== Mediator of RNA polymerase II transcription subunit 10 (MED10), Homo sapiens ==

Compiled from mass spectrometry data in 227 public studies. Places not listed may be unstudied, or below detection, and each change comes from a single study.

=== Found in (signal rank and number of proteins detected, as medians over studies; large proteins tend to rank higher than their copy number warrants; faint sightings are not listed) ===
• HMC3 cells [no. 2400 of 8100 (2 studies, 2100 to 2700)]
• neurons [no. 2000 of 5800 (1 study)]
• colon organoids [no. 2300 of 6800 (1 study)]
• double-positive cells [no. 2200 of 5800 (1 study)]
• stem cell-derived islets [no. 2100 of 4700 (1 study)]
• BeWo b30 cells [no. 2000 of 4000 (1 study)]
• Ramos cells [no. 2600 of 6600 (1 study)]
• neural progenitor cells [no. 2600 of 6700 (2 studies, 2300 to 2900)]
• 2-cell embryo [no. 2500 of 6100 (1 study)]
• Mast97 cells [no. 3100 of 8700 (1 study)]
• hESC-derived organoids [no. 2800 of 7200 (1 study)]
• germinal vesicle oocytes [no. 2600 of 6000 (1 study)]
• MEL202 R625G-DEG cells [no. 3100 of 7900 (1 study)]
• MAST109 cells [no. 3300 of 8700 (1 study)]
• umbilical vein endothelial cells [no. 2900 of 6500 (1 study)]
• T-ALL cells [no. 3100 of 7500 (1 study)]
• KCNR cells [no. 3500 of 8700 (1 study)]
• HCC1937 cells [no. 2400 of 4100 (1 study)]
• Kasumi-1 cells [no. 2100 of 3000 (1 study)]
• MIA PaCa-2 cells [no. 2900 of 6100 (3 studies, 2800 to 4500)]
• prostate cancer cells [no. 3700 of 9600 (1 study)]
• leukemic stem/progenitor cells [no. 3400 of 7800 (1 study)]
• vertebra bone marrow [no. 2800 of 5400 (1 study)]
• Flp-In 293 cells [no. 3400 of 7700 (1 study)]
• iPSC-derived neuronal cells [no. 3500 of 7600 (1 study)]
• A2780 cells [no. 3400 of 7300 (1 study)]
• mobilized peripheral blood CD34+ cells [no. 3700 of 8300 (1 study)]
• blastocyst [no. 3200 of 5800 (1 study)]
• MOLT-4 cells [no. 3000 of 5000 (1 study)]
• HEK293T cells [no. 3600 of 7100 (8 studies, middle half 3100 to 4700)]
• SK-N-BE(2)-C cells [no. 2900 of 4700 (1 study)]
• RC-K8 cells [no. 3800 of 7800 (1 study)]
• DAOY cells [no. 3600 of 7000 (1 study)]
• lymphoma cell lines [no. 4100 of 9100 (1 study)]
• DLD-1 cells [no. 4200 of 9300 (2 studies, 3900 to 4400)]
• AMO-1 cells [no. 3100 of 5300 (1 study)]
• SUM159PT cells [no. 3500 of 6400 (1 study)]
• OVCAR-3 cells [no. 4100 of 8700 (2 studies, 3800 to 4400)]
• BT-474 cells [no. 3900 of 8000 (2 studies, 2400 to 5400)]
• T2 cells [no. 3000 of 4700 (1 study)]
• TEX cells [no. 3600 of 6800 (1 study)]
• dermal fibroblasts [no. 3500 of 6300 (2 studies, 2300 to 4600)]
• MEG-01 cells [no. 3800 of 7400 (1 study)]
• Huh7 cells [no. 4000 of 8200 (3 studies, 3100 to 5200)]
• Panc-1 cells [no. 3900 of 7800 (3 studies, 2700 to 4100)]
• SEM cells [no. 4000 of 8100 (1 study)]
• RKO cells [no. 3500 of 5900 (1 study)]
• Jurkat cells [no. 3900 of 7500 (5 studies, 3600 to 4700)]
• Caco-2 cells (Homo sapiens with Severe acute respiratory syndrome coronavirus 2) [no. 3200 of 4900 (1 study)]
• A375 cells [no. 4100 of 8000 (5 studies, 2700 to 6000)]
• peripheral blood AML blasts [no. 3400 of 5500 (1 study)]
• HEK293 cells [no. 3900 of 7200 (12 studies, middle half 3600 to 4500)]
• induced pluripotent stem cells [no. 4300 of 8700 (4 studies, 3400 to 6000)]
• fibroblasts (Homo sapiens with Human betaherpesvirus 5) [no. 3800 of 6900 (1 study)]
• SNU-C5 cells (Homo sapiens with Escherichia coli) [no. 4400 of 9100 (1 study)]
• AML cells [no. 3500 of 5700 (1 study)]
• LP-1 cells [no. 4200 of 8100 (1 study)]
• KMS-34 cells [no. 3200 of 4700 (1 study)]
• HFFF-TERT fibroblasts (Homo sapiens with Vaccinia virus) [no. 3500 of 5800 (1 study)]
• MCF-7 cells [no. 4000 of 7400 (9 studies, middle half 3600 to 4600)]
• neutrophils [no. 3300 of 5000 (1 study)]
• fibroblasts [no. 4000 of 7300 (1 study)]
• soleus muscle [no. 3600 of 5800 (1 study)]
• HFFF-TERT fibroblasts [no. 3600 of 5700 (1 study)]
• pelvis bone marrow [no. 3500 of 5500 (1 study)]
• ovarian tumor [no. 4500 of 8900 (1 study)]
• SNU-C5 cells [no. 4200 of 8000 (1 study)]
• fibroblasts (Homo sapiens with Murine respirovirus) [no. 4100 of 7300 (1 study)]
• cultured adipocytes [no. 3700 of 6000 (1 study)]
• glioblastoma cells [no. 4000 of 7200 (1 study)]
• HUVEC-CS cells [no. 3700 of 5900 (1 study)]
• Ewing sarcoma xenograft tumors (Homo sapiens with Mus musculus) [no. 3600 of 5600 (1 study)]
• urothelial cells (Homo sapiens with BK polyomavirus) [no. 4200 of 7500 (1 study)]
• MV4-11 cells [no. 4100 of 7400 (3 studies, 3200 to 4100)]
• peripheral blood leukemia cells [no. 3600 of 5500 (1 study)]
• K562 cells [no. 4100 of 7100 (7 studies, 1600 to 5000)]
• KYSE-270 cells [no. 4400 of 8300 (1 study)]
• LM2 cells [no. 4200 of 7400 (1 study)]
• OPM-2 cells [no. 4400 of 8100 (1 study)]
• AC16 cells [no. 3900 of 6500 (2 studies, 3700 to 4200)]
• HepG2 cells [no. 4500 of 8400 (4 studies, 3700 to 5800)]
• SH-SY5Y cells [no. 4700 of 9000 (6 studies, 3000 to 5700)]
• iPSC-derived macrophages [no. 4700 of 9100 (1 study)]
• colorectal cancer organoids [no. 3900 of 6200 (1 study)]
• HPAC cells [no. 3800 of 6100 (1 study)]
• MDA-MB-231 cells [no. 4500 of 8500 (6 studies, 2400 to 6000)]
• MelJuSo cells [no. 4000 of 6700 (1 study)]
• MRC-5 cells (Homo sapiens with Simian adenovirus Y25 with Severe acute respiratory syndrome coronavirus 2) [no. 3800 of 5900 (1 study)]
• cultured breast cell line [no. 4100 of 6900 (1 study)]
• renal proximal tubular epithelial cells (Homo sapiens with BK polyomavirus) [no. 4300 of 7500 (1 study)]
• U2OS cells [no. 4300 of 7500 (8 studies, middle half 4000 to 4800)]
• OCI-Ly1 cells [no. 4500 of 7900 (1 study)]
• embryonic stem cells [no. 4600 of 8400 (2 studies)]
• renal proximal tubular epithelial cells [no. 4400 of 7500 (1 study)]
• HFFF-TERT fibroblasts (Homo sapiens with Human betaherpesvirus 5) [no. 4200 of 7000 (2 studies, 4200 to 4300)]
• dermal microvascular endothelial cells [no. 4200 of 6700 (2 studies, 3800 to 4500)]
• A549 cells [no. 4500 of 7700 (6 studies, 2200 to 6400)]
• LNCaP cells [no. 4100 of 6300 (1 study)]
• HCT116 cells [no. 4100 of 6500 (10 studies, middle half 4000 to 4400)]
• colon cancer cells [no. 4000 of 6100 (1 study)]
• SW480 cells [no. 4800 of 8500 (3 studies, 3400 to 4800)]
• iPSC-derived cardiomyocytes [no. 4800 of 8600 (2 studies, 4200 to 5500)]
• MRC-5 cells [no. 4000 of 5900 (1 study)]
• HL-60 cells [no. 3900 of 5600 (2 studies, 3700 to 4100)]
• bone marrow plasma cells [no. 4000 of 5900 (1 study)]
• medulloblastoma [no. 4400 of 7200 (1 study)]
• GAMG cells [no. 4200 of 6600 (1 study)]
• gastric cancer cell lines [no. 4500 of 7500 (1 study)]
• KM12 cells [no. 4300 of 6700 (1 study)]
• urothelial cells [no. 4600 of 7500 (1 study)]
• iPSC-derived dopaminergic neurons [no. 5000 of 8800 (1 study)]
• aortic endothelial cells [no. 5000 of 8600 (1 study)]
• N/TERT-1 keratinocytes [no. 4500 of 6900 (1 study)]
• MM.1S cells [no. 4500 of 7000 (3 studies, 4200 to 4600)]
• HEK293 Flp-In cells [no. 5000 of 8400 (1 study)]
• HAP1 cells [no. 4700 of 7600 (3 studies, 3700 to 5900)]
• HUVEC [no. 5100 of 8900 (2 studies, 4600 to 5600)]
• brain endothelial cells [no. 5000 of 8500 (1 study)]
• HT-29 cells [no. 5300 of 9100 (3 studies, 1900 to 5500)]
• lung endothelial cells [no. 5100 of 8500 (1 study)]
• iPSC-derived neural cells [no. 5000 of 8300 (1 study)]
• SU.86.86 cells [no. 5000 of 7900 (1 study)]
• cancer cell lines [no. 4600 of 6900 (2 studies, 4500 to 4800)]
• skin organoid epidermis [no. 4700 of 7100 (1 study)]
• ARPE-19 cells [no. 5100 of 8300 (1 study)]
• JJN-3 cells [no. 5200 of 8400 (1 study)]
• MCF10A cells [no. 4900 of 7400 (3 studies, 4400 to 5800)]
• NALM-6 cells [no. 5100 of 8100 (1 study)]
• neural stem cells [no. 5200 of 8400 (2 studies, 3600 to 6900)]
• LNCaP AI cells [no. 4700 of 6700 (1 study)]
• blood outgrowth endothelial cells [no. 5200 of 8300 (1 study)]
• QBI-293 cells [no. 4800 of 7000 (1 study)]
• hTERT RPE-1 cells [no. 5100 of 7800 (2 studies, 4400 to 5700)]
• cardiac endothelial cells [no. 5300 of 8400 (1 study)]
• HT-1080 cells [no. 5500 of 8900 (1 study)]
• SK-N-BE(2) cells [no. 5100 of 7600 (1 study)]
• EA.hy926 cells [no. 5200 of 7900 (2 studies, 4100 to 6200)]
• U937 cells [no. 5000 of 7300 (1 study)]
• PC-3 cells [no. 5300 of 8300 (2 studies, 4400 to 6200)]
• MD55A3 cells [no. 5100 of 7700 (1 study)]
• liver endothelial cells [no. 5400 of 8400 (1 study)]
• SW620 cells [no. 5300 of 7900 (1 study)]
• kidney endothelial cells [no. 5500 of 8500 (1 study)]
• induced neurons [no. 5300 of 7800 (2 studies, 3900 to 6700)]
• NCI-H929 cells [no. 5600 of 8500 (1 study)]
• Merkel cell carcinoma xenograft tumor (Homo sapiens with Mus musculus) [no. 6300 of 11000 (1 study)]
• BT-20 cells [no. 5500 of 8100 (1 study)]
• embryoid bodies [no. 6100 of 9500 (1 study)]
• 1321N1 cells [no. 6700 of 11000 (1 study)]
• lentoid bodies [no. 6000 of 8700 (1 study)]
• colorectal tumor [no. 6600 of 10000 (1 study)]
• D283 Med cells [no. 6400 of 9600 (1 study)]
• MDA-MB-468 cells [no. 6900 of 11000 (1 study)]
• LS180 cells [no. 7500 of 11000 (1 study)]

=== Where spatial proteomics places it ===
• nucleus [NCI-H1568 cells, NCI-H1975 cells, NCI-H2009 cells, NCI-H727 cells, Flp-In 293 cells, HEK293 cells, CFBE41o- cells]
• high-density nucleosol, including ribosome [HCC827 cells, MCF7 cells, NCI-H322 cells, U251 cells]

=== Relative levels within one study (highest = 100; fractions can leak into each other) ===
• RPMI-8402 cells 100, MOLT-14 cells 91, CCRF-HSB-2 cells 87, Kasumi-10 cells 86, down to TANOUE cells 51
• PH5CH-LTm cells 100, PH5CH cells 69, SNU-387 cells 56, PH5CM-LTb1 cells 54, down to PLC/PRF/5 cells 10

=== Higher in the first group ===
• vemurafenib (24 h) vs untreated, in human A375 melanoma cells: 1.8-fold (n=3)
• NS1 G184R vs NS1 G184 virus (S103/I106 background), in human A549 cells: 1.5-fold (n=6)
• 24 h after induction vs uninduced, both DMSO vehicle, in chromatin fraction of human BLaER1 cells: 1.7-fold (n=3)
• MG132 vs untreated, in wild type, in human HEK293 cells: 2.3-fold (n=3)
• MG132 (20 µM, 4 h) vs untreated, in human HEK293 Flp-In T-REx cells expressing PSMA4-miniTurbo: 1.8-fold (n=4)
• MG132 vs DMSO in complete medium, in human HEK293T cells: 2-fold (n=4)
• MG132 vs DMSO in cysteine-free medium, in human HEK293T cells: 2.9-fold (n=4)
• HCMV infection (72 h) vs mock, in wild-type cells, in human HFF-1 foreskin fibroblasts: 1.5-fold (n=4)
• MG132 (from 2 h after infection) vs no MG132, in vaccinia virus infection at 12 h, in human HFFF-TERT fibroblasts: 1.9-fold (n=3)
• elesclomol with CuCl2 vs vehicle (DMSO), in human HT-1080 fibrosarcoma cells: 1.5-fold (n=3)
• 8 uM Bortezomib (4 h) vs untreated, proliferative cells, in human IMR90 lung fibroblasts: 1.7-fold (n=4)
• day 6 vs day 0 of neuronal differentiation, in H9 human embryonic stem cells differentiating into induced neurons by NGN2 induction: 1.9-fold (n=2)
• iPSC 201B7 vs parental dermal fibroblasts, in human induced pluripotent stem cells 201B7 vs human dermal fibroblasts HDF1388 in culture: 1.6-fold (n=3)
• day 7 of differentiation vs day 0 iPSCs, in human Ff-I01 iPSCs differentiated into hepatocyte-like cells in 2D culture: 1.7-fold (n=3)
• day 9 of differentiation vs day 0 iPSCs, in human Ff-I01 iPSCs differentiated into hepatocyte-like cells in 2D culture: 1.4-fold (n=3)
• chronic BRAF-inhibitor resistant vs parental, both DMSO-treated, in human K029A melanoma cells: 1.5-fold (n=3)
• MALAT1 knockdown vs negative control, in human LM3 hepatocellular carcinoma cells: quantified only in MALAT1 knockdown (n=3)
• hydroxychloroquine vs water control, in human MIA PaCa-2 pancreatic cancer cells: quantified only in HCQ (n=3)
• 5 uM brequinar (7 days) vs DMSO, in human PaTu-8902 pancreatic cancer cells: 1.6-fold (n=3)
• MVA infection (12 h) vs mock-infected (12 h), in PMA-differentiated human THP-1 macrophages: 1.4-fold (n=2)
• MVA infection with cytosine arabinoside (12 h) vs mock-infected (12 h), in PMA-differentiated human THP-1 macrophages: 1.5-fold (n=2)
• temozolomide for 21 days vs untreated, in human U251 glioblastoma cells under continuous temozolomide treatment: 1.6-fold (n=5)
• olaparib vs DMSO, both ARH3 knockout with 90 min H2O2, in chromatin fraction of human U2OS ARH3 knockout cells: 1.8-fold (n=4)

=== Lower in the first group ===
• WEHI-092 (10 µM, 6 h) vs DMSO, in human DLD-1 colorectal cancer cells: 1.8-fold (n=5)
• WEHI-092 (6 h) vs DMSO, in human DLD-1 colorectal adenocarcinoma cells: 1.8-fold (n=5)
• hypoxia (1% O2, 1 week) vs normoxia (21% O2), in human HEK293 wild-type cells: quantified only in Normoxia (n=3)
• dengue virus 2 infection vs mock, in empty-vector control cells, in human Huh7.5 hepatoma cells transduced with lentivirus: 2.2-fold (n=5)
• serum starvation (0.01% FBS, 1 day) vs complete medium, in proliferative early-passage human IMR90 lung fibroblasts: 2.3-fold (n=3)
• day 2 vs day 0 of neuronal differentiation, in H9 human embryonic stem cells differentiating into induced neurons by NGN2 induction: 1.4-fold (n=2)
• day 8 vs day 0 of neuronal differentiation, in H9 human embryonic stem cells differentiating into induced neurons by NGN2 induction: 1.5-fold (n=2)
• day 10 vs day 0 of neuronal differentiation, in H9 human embryonic stem cells differentiating into induced neurons by NGN2 induction: 1.3-fold (n=2)
• ATG12 knockout vs wild type, in day-12 induced neurons derived from human H9 embryonic stem cells: 1.5-fold (n=3)
• day 14 of neuronal induction vs undifferentiated iPSCs, in human iPSC-derived cells carrying doxycycline-inducible NGN2, cultured feeder-free: quantified only in iPSC (n=3)
• day 60 vs day 5 of maturation, wild type, in human iPSC-derived cardiomyocytes: quantified only in WT day 5 (n=3)
• day 60 vs day 5 of maturation, cTnC D65A mutant, in human iPSC-derived cardiomyocytes: quantified only in D65A day 5 (n=3)
• palbociclib (7 days) vs DMSO, in serum-containing medium, in human MDA-MB-231 breast cancer cells: 1.6-fold (n=2)
• palbociclib (7 days) vs DMSO, serum-free medium for the last 24 h, in human MDA-MB-231 breast cancer cells: 1.4-fold (n=3)
• day 18 vs day 0 of neuronal induction, 2D culture, in human ReNcell neural stem cells differentiated into neurons: 1.4-fold (n=2)
• 500 nM decitabine vs untreated, in human SKOV3-IP1 ovarian cancer cells: quantified only in control (n=3)
• aging vs control, in human WI-38 fibroblast cells: 1.9-fold

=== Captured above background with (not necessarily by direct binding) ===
• GFP-RPB1 pull-down vs blocked beads, UV-irradiated wild-type cells, in GFP-Trap pull-downs from human cells expressing GFP-RPB1: quantified only in WT UV (n=4)
• unmodified AMANZI A RNA pull-down vs sense control RNA pull-down, in RNA pull-downs from nuclear extract of human cultured cells: quantified only in AMANZI A unmodified (n=3)
• base-edited endogenous p53-BirA* fusion vs uncut T2A-BirA* cells (no guide RNA), in streptavidin pull-downs from human HCT116 cells: 5.8-fold (n=3)
• CXXC1 pull-down vs IgG control, in anti-IgG, anti-CXXC1 and anti-SETD1 immunoprecipitations from human multiple myeloma cells: 4.6-fold (n=4)
• HA-RPB3 pull-down vs untagged control pull-down, in anti-HA pull-downs of the chromatin fraction from human U2OS SPT6-AID cells: quantified only in HA-RPB3 control (n=3)

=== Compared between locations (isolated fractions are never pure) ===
• nucleus vs cytosol, resting cells, in Homo sapiens CD4+ T cells: 5.5-fold higher (n=3)
• HepG2 cells vs PH5CH hepatocytes, in Homo sapiens: 5.3-fold lower (n=3)

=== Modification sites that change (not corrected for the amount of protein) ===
• S107 phosphorylation (Q9BTT4): 10% serum (10 min) vs untreated, in human HaCaT cells: 7.2-fold lower (n=4)
• S135 phosphorylation (Q9BTT4): kinase-dead DYRK1A(K188R)-SFB vs wild-type DYRK1A-SFB overexpression, in human RPE-1 retinal pigment epithelial cells: 1.9-fold lower (n=4)